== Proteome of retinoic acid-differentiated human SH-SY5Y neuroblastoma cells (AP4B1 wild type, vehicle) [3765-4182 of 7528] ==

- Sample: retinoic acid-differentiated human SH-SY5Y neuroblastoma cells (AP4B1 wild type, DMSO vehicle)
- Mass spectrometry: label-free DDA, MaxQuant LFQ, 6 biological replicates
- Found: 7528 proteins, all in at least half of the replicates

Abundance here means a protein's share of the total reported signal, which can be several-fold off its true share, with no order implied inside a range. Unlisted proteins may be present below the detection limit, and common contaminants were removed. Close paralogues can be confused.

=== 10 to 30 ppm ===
- AACS
- ABL2
- ACBD6
- ADA
- ADAM22
- AFAP1
- AGTPBP1
- AKAP13
- ALG1
- ALG9
- ALKBH2
- ALKBH5
- ANAPC1
- ANAPC7
- ANGEL2
- ANKRD17
- ANO10
- ANO6
- AP1S2
- APBA2
- ARFRP1
- ARHGEF11
- ARHGEF18
- ARRB2
- ARSB
- ASDURF
- ASPH
- ATP2C1
- B2M
- BBS9
- BCKDHA
- BCL9
- BCS1L
- BET1
- BMI1
- BPNT2
- BRD1
- BRD7
- BRSK1
- C11orf68
- C17orf75
- C19orf47
- C19orf53
- C1orf122
- CAAP1
- CACTIN
- CALCOCO2
- CCDC86
- CCDC9
- CCNK
- CDC16
- CDC34
- CDIPT
- CDK7
- CDKN2AIPNL
- CENPB
- CEP97
- CES2
- CHD2
- CIAO2B
- CMTR1
- CNOT2
- COASY
- COG1
- COG3
- COG7
- COG8
- COL6A2
- COMMD10
- COTL1
- CPOX
- CTNNAL1
- CUEDC2
- CUX1
- CWC15
- CWC22
- CXorf38
- DACH1
- DAP
- DAXX
- DCP1A
- DDX20
- DEGS1
- DGKA
- DGUOK
- DHX16
- DHX37
- DHX40
- DHX8
- DIMT1
- DMAC2
- DMTN
- DNAJC6
- DNHD1
- DPH5
- DYNC1I1
- EARS2
- EBF1/EBF3
- ECI2
- EHBP1
- EHD3
- EIF1AD
- ELOF1
- EML1
- EPB41L1
- EPHB2
- EPN2
- ERBIN
- ESYT2
- EXD2
- EXTL3
- F8A1
- FADS1
- FAH
- FAM120B
- FAM91A1
- FANCD2
- FBXL18
- FBXO2
- FBXO22
- FEM1A
- FKBP7
- FNBP4
- FTH1
- FUCA2
- FYN
- GCA
- GEMIN4
- GGA2
- GGA3
- GHITM
- GINS2
- GINS3
- GKAP1
- GLTP
- GNG4
- GOPC
- GTF2B
- GYG1
- GYS1
- HAUS4
- HIGD2A
- HOXC4
- HOXD9
- HSP90AB4P
- ICA1
- IGFBP3
- IKBKG
- INIP
- INPP4A
- INTS14
- INTS4
- INTS5
- INTS7
- IRF3
- ISY1
- ITFG1
- ITGA2
- ITGB5
- ITSN2
- IWS1
- JAM3
- KAT6B
- KCMF1
- KCTD1
- KCTD12
- KCTD15
- KCTD5
- KIDINS220
- KIF15
- KIF23
- KSR1
- LARP4
- LARP4B
- LDLR
- LIMS1
- LIN9
- LIPA
- LLGL1
- LRRC20
- LTV1
- MAIP1
- MALSU1
- MANEAL
- MAPK14
- MARCHF5
- MBNL1
- MCU
- MEAK7
- MED30
- METTL5
- MFGE8
- MFN1
- MFSD10
- MGMT
- MICAL3
- MIF4GD
- MLF2
- MMTAG2
- MON2
- MPHOSPH8
- MPRIP
- MRPL18
- MRPL2
- MRPL23
- MRPS11
- MRPS18A
- MRPS21
- MRPS24
- MRPS33
- MRPS34
- MRTFB
- MSH3
- MSRB2
- MT-ND4
- MTARC1
- MTCH1
- MTFR1L
- MTMR2
- MTMR9
- MTNAP1
- MTPAP
- MVB12A
- MYH7B
- MZT1
- NAP1L5
- NAV1
- NAXD
- NBAS
- NDC1
- NDRG2
- NECAP1
- NECTIN2
- NFIA
- NFRKB
- NFS1
- NKIRAS2
- NKTR
- NLRX1
- NME4
- NOC3L
- NOC4L
- NOL10
- NOMO1
- NPTN
- NPTX2
- NR2F6
- NRM
- NSD3
- NSUN5
- NT5C3A
- NT5E
- NUDT12
- OARD1
- OGFOD3
- ORC6
- OSBPL11
- P4HA2
- PAAF1
- PACS2
- PAIP2
- PAK1IP1
- PAK3
- PANK4
- PCCA
- PCGF2
- PCIF1
- PDZD11
- PHF21A
- PHF23
- PHLDB1
- PI4KB
- PIGU
- PIP4P2
- PKIA
- PLCB4
- PLCXD3
- PLK1
- PLXNA3
- PML
- PMS2
- POLB
- POLE3
- POLR1D
- POLR2I
- PPAN
- PPP6R1
- PPWD1
- PRKD2
- PTP4A2
- PUDP
- PUM2
- RAB27B
- RAB4B
- RAB9A
- RABEP2
- RAC3
- RAD51
- RALB
- RAMAC
- RASA2
- RASAL2
- RBM15
- RBM19
- RBM4B
- RBM6
- REEP2
- RELCH
- RETREG3
- RFT1
- RICTOR
- RIPK1
- RIPOR1
- RMC1
- RMND1
- RNF25
- RPAIN
- RPAP1
- RPF1
- RPUSD4
- RRAS2
- RSRC1
- RSRC2
- RSU1
- SAP130
- SAP30BP
- SARS2
- SDAD1
- SETD3
- SGF29
- SH3PXD2A
- SHOC2
- SINHCAF
- SLC25A12
- SLC30A7
- SMAP1
- SMYD3
- SMYD5
- SNX11
- SOAT1
- SORT1
- SOS1
- SPART
- SPC25
- SPRYD4
- STK38L
- STX17
- STX8
- SUCO
- SURF6
- SUZ12
- TBC1D5
- TBC1D9B
- TBCK
- TBK1
- TCP11L1
- TEX264
- TFIP11
- TMED1
- TMED5
- TNFAIP8
- TNKS1BP1
- TOR1B
- TOR3A
- TP53BP2
- TPBG
- TPRKB
- TRAPPC12
- TRIAP1
- TRIM25
- TRIM36
- TRIM46
- TRIP11
- TTI1
- TXLNG
- TYMS
- UACA
- UBE2R2
- UBR5
- UCK2
- UFSP2
- UHRF1
- UNC119
- UNC13B
- UNG
- UNK
- USP19
- USP8
- UTP15
- UTP20
- UTP6
- VANGL2
- VIRMA
- VPS35L
- VPS36
- VPS37B
- VPS39
- VPS8
- WAC
- WASH3P/WASH2P/WASHC1
- WASHC3
- WDHD1
- WDR4
- WRNIP1
- XPA
- XPC
- YARS2
- YTHDF1
- ZCCHC3
- ZDBF2
- ZFP91
- ZGPAT
- ZNF24
- ZNF316
- ZNF346
- ZNF384
- ZNF687
- ZZEF1